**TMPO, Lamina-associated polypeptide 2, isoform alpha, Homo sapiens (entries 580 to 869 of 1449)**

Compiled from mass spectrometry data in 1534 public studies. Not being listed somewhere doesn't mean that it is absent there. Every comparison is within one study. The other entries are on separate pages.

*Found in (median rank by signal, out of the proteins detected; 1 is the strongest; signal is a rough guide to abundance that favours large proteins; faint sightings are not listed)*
  proximal colon: rank 520 of 1600 (1 study)
  primary hepatocytes: rank 970 of 5400 (2 studies, 960 to 970)
  MelJuSo cells: rank 940 of 5000 (2 studies, 540 to 1300)
  placental villi: rank 750 of 3200 (1 study)
  HEK293T cells (Homo sapiens with Human immunodeficiency virus 1): rank 370 of 800 (1 study)
  glomerulus: rank 570 of 1800 (4 studies, 470 to 900)
  fibroblasts: rank 1000 of 5700 (6 studies, 180 to 2000)
  iPSC-derived microglia: rank 920 of 4800 (4 studies, 670 to 1000)
  mature monocyte-derived dendritic cells (Homo sapiens with human herpesvirus 1): rank 820 of 3800 (1 study)
  HFF cells infected with parasites (Toxoplasma gondii with Homo sapiens): rank 850 of 4000 (1 study)
  esophageal epithelium: rank 680 of 2500 (1 study)
  pancreas: rank 910 of 4500 (5 studies, 300 to 1200)
  DAOY cells: rank 1000 of 5900 (2 studies, 430 to 1700)
  Caki-1 cells: rank 720 of 2800 (2 studies, 240 to 1200)
  NIH:OVCAR-3 cells: rank 960 of 4900 (1 study)
  gingival epithelial cells: rank 460 of 1100 (1 study)
  kidney organoids: rank 850 of 3800 (2 studies, 310 to 1400)
  prostate tumor xenograft: rank 530 of 1500 (1 study)
  ovarian clear cell carcinoma cells: rank 1100 of 6100 (1 study)
  dental pulp stem cells: rank 910 of 4400 (1 study)
  brain: rank 960 of 4900 (4 studies, 900 to 1600)
  SNU-423 cells: rank 1100 of 6600 (1 study)
  IMR-90 cells: rank 1200 of 7500 (1 study)
  iPSC-derived myoblasts: rank 1000 of 5700 (1 study)
  HGEK-16 gingival keratinocytes (Homo sapiens with Aggregatibacter aphrophilus with Aggregatibacter actinomycetemcomitans): rank 800 of 3300 (1 study)
  N/TERT-1 keratinocytes: rank 1200 of 6900 (1 study)
  microglia: rank 1200 of 7200 (1 study)
  esophagus: rank 810 of 3400 (5 studies, 430 to 1300)
  embryo: rank 480 of 1200 (1 study)
  urinary bladder: rank 940 of 4600 (1 study)
  U1 cells (Homo sapiens with Human immunodeficiency virus 1): rank 1100 of 6400 (1 study)
  bone marrow mesenchymal stem cells: rank 1000 of 5500 (2 studies, 530 to 1600)
  Capan-2 cells: rank 690 of 2400 (3 studies, 640 to 780)
  lung microvascular endothelial cells: rank 960 of 4600 (1 study)
  placental villi (Homo sapiens with Zika virus): rank 800 of 3200 (1 study)
  BLM cells: rank 1200 of 7700 (1 study)
  ocular surface: rank 570 of 1600 (1 study)
  podocytes: rank 740 of 2700 (2 studies, 730 to 740)
  granulosa cells: rank 900 of 4000 (4 studies, 420 to 1100)
  SeAx cells: rank 840 of 3500 (1 study)
  pancreatic islets: rank 980 of 4700 (3 studies, 730 to 1000)
  colon: rank 860 of 3500 (8 studies, middle half 660 to 1000)
  tumor-associated macrophages: rank 980 of 4700 (2 studies, 680 to 1300)
  GAMG cells: rank 1200 of 7000 (2 studies, 510 to 1900)
  mitral valve: rank 790 of 3000 (1 study)
  keratinocytes: rank 930 of 4100 (6 studies, 490 to 1100)
  honeycomb cyst airway: rank 870 of 3500 (1 study)
  ES-2 cells: rank 1000 of 4800 (1 study)
  melanoma: rank 1300 of 7300 (3 studies, 710 to 1300)
  skeletal muscle organoids: rank 440 of 920 (1 study)
  paraganglioma: rank 860 of 3500 (1 study)
  pancreatic neuroendocrine neoplasm: rank 1200 of 7000 (1 study)
  fibroblasts (Homo sapiens with human cytomegalovirus): rank 1200 of 6600 (1 study)
  MM6 cells: rank 1100 of 5900 (1 study)
  A431 cells: rank 1200 of 6200 (4 studies, 480 to 1600)
  H1975 cells: rank 810 of 3000 (1 study)
  small airway: rank 760 of 2600 (1 study)
  fibroblasts (Homo sapiens with Human betaherpesvirus 5): rank 1200 of 6900 (1 study)
  HPDE cells: rank 750 of 2500 (1 study)
  colon mucosa: rank 920 of 3700 (4 studies, 710 to 1100)
  adipose-derived stem cells: rank 840 of 3100 (1 study)
  adrenal gland: rank 1200 of 6300 (3 studies, 530 to 1500)
  skin fibroblasts: rank 950 of 3900 (10 studies, middle half 580 to 1200)
  bronchoalveolar lavage fluid: rank 870 of 3300 (2 studies, 430 to 1300)
  cardiac microtissue: rank 880 of 3300 (1 study)
  renal proximal tubular epithelial cells (Homo sapiens with BK polyomavirus): rank 1300 of 7500 (1 study)
  pancreatic duct-like organoids: rank 1100 of 5200 (2 studies, 940 to 1300)
  iPSC-derived podocytes: rank 900 of 3400 (1 study)
  kidney cortex: rank 870 of 3100 (3 studies, 110 to 1800)
  bronchial epithelial cells (Homo sapiens with Severe acute respiratory syndrome coronavirus 2): rank 1100 of 5400 (1 study)
  neural retina: rank 440 of 810 (1 study)
  iPSC-derived neural stem cells (Homo sapiens with Dengue virus): rank 600 of 1500 (1 study)
  saliva: rank 400 of 660 (2 studies, 290 to 510)
  hepatic stellate cells: rank 1300 of 6400 (1 study)
  MKN45 cells: rank 790 of 2400 (1 study)
  synovial fibroblasts: rank 1000 of 4100 (2 studies, 420 to 1600)
  THP-1 macrophages (Homo sapiens with Vaccinia virus): rank 1400 of 7200 (1 study)
  breast: rank 770 of 2300 (6 studies, 340 to 1200)
  nasal secretions: rank 600 of 1400 (1 study)
  NCI-H838 cells: rank 910 of 3100 (1 study)
  jejunal enteroids: rank 1300 of 6700 (1 study)
  SQ20B cells: rank 930 of 3200 (1 study)
  OCI-AML2 cells: rank 1200 of 5200 (2 studies, 560 to 1800)
  iPSC-derived neural stem cells: rank 640 of 1500 (1 study)
  myotubes: rank 840 of 2500 (3 studies, 790 to 1200)
  stratum corneum: rank 990 of 3500 (1 study)
  air-liquid interface bronchial epithelial cultures (Homo sapiens with Rhinovirus C): rank 730 of 1900 (1 study)
  JSQ-3 cells: rank 960 of 3300 (1 study)
  iPSC-derived astrocytes (Homo sapiens with JC polyomavirus): rank 1500 of 7600 (1 study)
  renal proximal tubular epithelial cells: rank 1500 of 7500 (1 study)
  bronchial epithelial cells (Homo sapiens with Severe acute respiratory syndrome-related coronavirus): rank 1200 of 5400 (1 study)
  gingiva: rank 650 of 1400 (1 study)
  bone marrow mesenchymal stromal cells: rank 1200 of 4800 (2 studies, 820 to 1600)
  HepAD38 cells: rank 1200 of 4400 (1 study)
  pancreatic ductal adenocarcinoma xenograft (Homo sapiens with Mus musculus): rank 930 of 2800 (1 study)
  differentiated neurons: rank 1000 of 3200 (1 study)
  kidney: rank 970 of 3000 (7 studies, 780 to 1400)
  NCI-H2030 cells: rank 1300 of 5600 (2 studies, 600 to 2100)
  dermis: rank 900 of 2500 (2 studies, 730 to 1100)
  duodenum: rank 660 of 1300 (2 studies, 500 to 830)
  OCI cells: rank 980 of 2900 (1 study)
  jejunal mucosa: rank 1500 of 6400 (1 study)
  subcutaneous adipose tissue: rank 1100 of 3600 (2 studies)
  intestinal organoids: rank 630 of 1200 (2 studies, 200 to 1100)
  HFFF2 cells: rank 1500 of 6700 (1 study)
  UPMM3 cells: rank 1000 of 3200 (1 study)
  H226 cells: rank 1000 of 3100 (1 study)
  cytotrophoblast progenitor cells: rank 1000 of 2900 (1 study)
  medulloblastoma: rank 1600 of 7700 (2 studies, 1100 to 2200)
  bronchial epithelial cells: rank 1100 of 3700 (3 studies, 700 to 1200)
  hTERT-BJ-5ta fibroblasts: rank 910 of 2300 (1 study)
  premotor cortex: rank 1100 of 3700 (1 study)
  organotypic epidermis: rank 1500 of 6700 (1 study)
  mesenchymal stem cells: rank 1300 of 4800 (4 studies, 540 to 2000)
  pancreatic tumor: rank 960 of 2600 (3 studies, 900 to 1000)
  MEG-01 cells: rank 1600 of 7300 (2 studies, 910 to 2300)
  anus: rank 960 of 2600 (1 study)
  foreskin fibroblasts: rank 1000 of 3000 (3 studies, 970 to 1200)
  pericytes (Homo sapiens with Severe acute respiratory syndrome coronavirus 2): rank 1500 of 6500 (1 study)
  HFF-1 cells (Homo sapiens with Monkeypox virus): rank 1100 of 3000 (1 study)
  spinal cord: rank 550 of 820 (1 study)
  prefrontal cortex: rank 1800 of 8500 (1 study)
  circulating osteoprogenitor cells: rank 1000 of 2900 (1 study)
  aortic smooth muscle cells: rank 1400 of 5300 (1 study)
  iPSC-derived neuronal cells: rank 1700 of 7600 (1 study)
  liver: rank 1300 of 4700 (21 studies, middle half 1000 to 1600)
  BxPC-3 cells: rank 1100 of 3300 (3 studies, 840 to 1100)
  MRC-5 cells: rank 1300 of 4700 (2 studies, 430 to 2300)
  pericytes (Homo sapiens with Human immunodeficiency virus 1 with Severe acute respiratory syndrome coronavirus 2): rank 1600 of 6500 (1 study)
  cerebral cortex: rank 1200 of 3700 (5 studies, 170 to 2300)
  gastric tumor stroma: rank 780 of 1500 (1 study)
  carotid atherosclerotic plaque: rank 1100 of 3000 (2 studies, 930 to 1300)
  coronary artery endothelial cells: rank 1200 of 3900 (4 studies, 700 to 2800)
  MCF7 and T47D cells: rank 1700 of 7400 (1 study)
  cancer-associated fibroblasts: rank 1600 of 6700 (2 studies, 650 to 2600)
  placenta: rank 920 of 2100 (2 studies, 780 to 1100)
  heart: rank 1200 of 3500 (4 studies, 590 to 2300)
  jejunal enterocytes: rank 1600 of 6200 (1 study)
  H1792 cells: rank 1100 of 2900 (1 study)
  PANC-1 and stellate cell co-culture: rank 960 of 2200 (1 study)
  infrarenal aorta: rank 1000 of 2300 (1 study)
  gingival crevicular fluid (Homo sapiens with microbial community): rank 1000 of 2500 (1 study)
  carotid artery: rank 970 of 2200 (1 study)
  iPSC-derived neural cells: rank 1900 of 8300 (1 study)
  right atrium: rank 1500 of 5200 (2 studies, 1200 to 1900)
  occipital cortex: rank 1300 of 3800 (1 study)
  imBMEP-A cells: rank 1200 of 3500 (1 study)
  pancreatic tumor stroma: rank 920 of 1900 (1 study)
  pancreatic ductal adenocarcinoma cells: rank 800 of 1400 (1 study)
  SiHa cells: rank 800 of 1400 (1 study)
  prostate: rank 1100 of 2500 (3 studies, 760 to 1100)
  sonicate fluid: rank 1100 of 2700 (1 study)
  parietal cortex: rank 1300 of 3700 (1 study)
  bone marrow leukemic blasts: rank 1000 of 2200 (1 study)
  lung alveoli: rank 890 of 1700 (1 study)
  motor cortex: rank 1200 of 3000 (1 study)
  cardiac fibroblasts: rank 1200 of 3200 (2 studies, 1000 to 1400)
  pancreatic β-like cell spheroids: rank 1100 of 2400 (1 study)
  epithelium overlying fibroblastic foci: rank 1100 of 2500 (1 study)
  iPSC-derived skeletal muscle cells: rank 750 of 1200 (1 study)
  pericytes: rank 1800 of 6500 (1 study)
  pancreatic stellate cells: rank 1400 of 4200 (1 study)
  adrenal medulla: rank 1100 of 2400 (1 study)
  bone marrow mesenchymal progenitor cells: rank 1300 of 3500 (1 study)
  temporal cortex: rank 1500 of 4800 (2 studies, 1500 to 1600)
  cultured adipocytes: rank 1700 of 6000 (1 study)
  dorsolateral prefrontal cortex: rank 1200 of 2800 (1 study)
  sputum: rank 1000 of 2000 (1 study)
  thyroid: rank 1000 of 2100 (2 studies, 670 to 1400)
  fibroblastic foci: rank 1200 of 2700 (1 study)
  hepatocytes: rank 1400 of 3500 (7 studies, 920 to 1600)
  LS174T cells: rank 1600 of 4700 (2 studies, 560 to 2600)
  NLF cells: rank 1400 of 3600 (1 study)
  SK-MEL-147 cells: rank 2000 of 8000 (1 study)
  myocardium: rank 1800 of 6000 (1 study)
  frontal cortex: rank 1400 of 3900 (4 studies, 1200 to 1800)
  hippocampal graft (Homo sapiens with Mus musculus): rank 2000 of 7600 (1 study)
  skin organoid epidermis: rank 1900 of 7100 (1 study)
  UMRC-2 cells: rank 1100 of 2400 (1 study)
  NCI-H1975 cells: rank 1700 of 5500 (2 studies, 980 to 2500)
  UPMM2 cells: rank 1300 of 3000 (1 study)
  urothelial cells (Homo sapiens with BK polyomavirus): rank 2000 of 7500 (1 study)
  alveolar type 2 epithelial cells: rank 1200 of 2600 (1 study)
  tumor interstitial fluid: rank 1100 of 2200 (1 study)
  QH cells: rank 1400 of 3500 (1 study)
  mammary xenograft tumor (Homo sapiens with Mus musculus): rank 2200 of 8100 (1 study)
  hepatocyte-like cells: rank 1400 of 3300 (1 study)
  epidermis of skin equivalent: rank 1500 of 3700 (1 study)
  myospheres: rank 1200 of 2500 (1 study)
  HMEC-1 cells: rank 1400 of 3300 (1 study)
  white matter: rank 1500 of 3600 (3 studies, 1100 to 3100)
  kidney tubular epithelial cells: rank 2400 of 9200 (1 study)
  urothelial cells: rank 2100 of 7500 (1 study)
  C3A cells: rank 1500 of 3400 (1 study)
  medulloblastoma tumor: rank 2300 of 8300 (1 study)
  SGBS preadipocytes: rank 1300 of 2600 (1 study)
  aortic endothelial cells: rank 2000 of 6100 (2 studies, 1500 to 2400)
  internal thoracic artery endothelial cells: rank 1400 of 3000 (1 study)
  thrombus: rank 1200 of 2300 (1 study)
  right atrial appendage: rank 1600 of 3900 (1 study)
  NBL-S cells: rank 1600 of 3900 (1 study)
  CaOV3 cells: rank 1800 of 5000 (1 study)
  heart left ventricle: rank 1900 of 5500 (3 studies, 1400 to 3200)
  drain fluid: rank 1000 of 1500 (1 study)
  brain endothelial cells: rank 2400 of 8500 (1 study)
  left ventricle: rank 1800 of 5000 (5 studies, 890 to 3300)
  pleura: rank 1900 of 5500 (1 study)
  interventricular septum: rank 1900 of 5400 (1 study)
  uterine fluid: rank 1300 of 2400 (1 study)
  skull bone marrow: rank 1700 of 4300 (1 study)
  vertebra: rank 2000 of 5700 (1 study)
  differentiated neural progenitor cells: rank 2000 of 5900 (1 study)
  pelvis: rank 2000 of 5400 (1 study)
  skin tumor: rank 1600 of 3500 (2 studies, 360 to 2800)
  temporal lobe: rank 1600 of 3800 (1 study)
  skeletal muscle: rank 1500 of 3100 (8 studies, middle half 1100 to 1600)
  myoblasts: rank 1400 of 2700 (2 studies, 1100 to 1700)
  ReN-derived astrocytes: rank 1300 of 2300 (1 study)
  OVSAHO cells: rank 1900 of 5000 (1 study)
  KURAMOCHI cells: rank 1900 of 5100 (1 study)
  substantia nigra: rank 1900 of 5000 (2 studies, 1600 to 2200)
  skull: rank 2000 of 5100 (1 study)
  metastatic tumor: rank 1200 of 2100 (1 study)
  3D bone model: rank 1600 of 3300 (1 study)
  anterior lens capsule: rank 2000 of 5500 (1 study)
  skeletal muscle myotubes: rank 1600 of 3400 (2 studies, 1200 to 2100)
  soleus muscle: rank 1900 of 4700 (2 studies, 1200 to 2600)
  medulla oblongata: rank 1500 of 2900 (1 study)
  pelvis bone marrow: rank 2100 of 5500 (1 study)
  myoblasts (Homo sapiens with Zika virus): rank 1600 of 3300 (1 study)
  MRC-5 cells (Homo sapiens with Simian adenovirus Y25 with Severe acute respiratory syndrome coronavirus 2): rank 2200 of 5900 (1 study)
  Purkinje cells: rank 1700 of 3400 (1 study)
  meibomian gland carcinoma cells: rank 1800 of 3800 (1 study)
  meninges: rank 1400 of 2400 (1 study)
  exocrine pancreas parenchyma: rank 1400 of 2500 (1 study)
  HepaRG cells: rank 1400 of 2200 (3 studies, 1300 to 1500)
  brown adipocytes: rank 1600 of 3100 (1 study)
  coronary artery smooth muscle cells: rank 1800 of 3600 (2 studies, 1700 to 2000)
  blood: rank 1800 of 3400 (1 study)
  right ventricle myocardium: rank 1600 of 2600 (1 study)
  spleen: rank 1700 of 3200 (1 study)
  placenta barrier model: rank 2600 of 7200 (1 study)
  2-cell embryo: rank 2400 of 6100 (1 study)
  left atrium: rank 2200 of 5300 (1 study)
  hepatic progenitor cells: rank 1800 of 3400 (1 study)
  hippocampus: rank 2000 of 4100 (2 studies, 1200 to 2800)
  cartilage chondrocytes: rank 1800 of 3100 (1 study)
  valve interstitial cells: rank 2800 of 7600 (1 study)
  mesangial cells: rank 2700 of 6800 (1 study)
  vertebra bone marrow: rank 2400 of 5400 (1 study)
  visceral adipose tissue: rank 1600 of 2300 (3 studies, 720 to 1700)
  adipocytes: rank 1800 of 3000 (1 study)
  kidney endothelial cells: rank 3100 of 8500 (1 study)
  left ventricle myocardium: rank 1800 of 2700 (2 studies, 1700 to 1800)
  liver spheroids: rank 2600 of 5900 (1 study)
  hepatocyte spheroids: rank 1900 of 3200 (3 studies, 1300 to 2500)
  lung endothelial cells: rank 3200 of 8500 (1 study)
  THP-1 cells (Homo sapiens with Mycobacterium marinum): rank 2000 of 3100 (1 study)
  kidney tubulointerstitium: rank 3000 of 6800 (1 study)
  olfactory neuroepithelial cells: rank 2000 of 2900 (1 study)
  cultured breast cell line: rank 3100 of 6900 (1 study)
  oral squamous cell carcinoma: rank 2500 of 4600 (1 study)
  metastatic pancreatic ductal adenocarcinoma tumor: rank 3200 of 7000 (1 study)
  choroid plexus organoids: rank 3100 of 6300 (1 study)
  sensorimotor cortex: rank 2200 of 3200 (1 study)
  middle temporal gyrus: rank 2300 of 3200 (1 study)
  brainstem: rank 2500 of 4000 (1 study)
  cardiac endothelial cells: rank 4000 of 8400 (1 study)
  prostate cancer organoids: rank 3700 of 7100 (1 study)
  synovial membrane: rank 3800 of 7000 (1 study)
  liver endothelial cells: rank 4200 of 8400 (1 study)
  endothelial colony forming cells: rank 4400 of 8300 (1 study)
  iPSC-derived endothelial cells: rank 4000 of 6700 (1 study)
  blood outgrowth endothelial cells: rank 4900 of 8300 (1 study)

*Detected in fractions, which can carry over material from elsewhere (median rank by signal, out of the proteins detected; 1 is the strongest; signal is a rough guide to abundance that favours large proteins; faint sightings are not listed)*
  fetal cortex cerebroids, insoluble extracellular matrix fraction: rank 19 of 2500 (1 study)
  KBM-7 cells, chromatin: rank 57 of 3200 (1 study)
  BEAS-2B cells, nucleus: rank 78 of 3600 (1 study)
  HEK293F cells, nucleus: rank 120 of 5100 (1 study)
  SU-DHL-5 cells, chromatin: rank 97 of 3400 (1 study)
  SHEP21N cells, membranes: rank 97 of 3200 (1 study)
  foreskin fibroblasts, nucleus: rank 130 of 4500 (1 study)
  MDA-MB-231 cells, nucleus: rank 140 of 4600 (1 study)
  HEK293T cells, gel filtration complex fractions: rank 83 of 1500 (1 study)
  SK-BR-3 cells, membranes: rank 120 of 2500 (1 study)
  Huh7 cells, nucleus: rank 160 of 4200 (1 study)
  activated naive B cells, nucleus: rank 23 of 86 (1 study)
  MDS-L cells, nucleus: rank 120 of 2400 (1 study)
  fibroblasts, nucleus (Homo sapiens with Murine respirovirus): rank 220 of 6600 (1 study)
  BLaER1 cells, chromatin: rank 190 of 4800 (1 study)
  HEK293 cells, exported nanoparticle-condensate complexes: rank 140 of 2500 (1 study)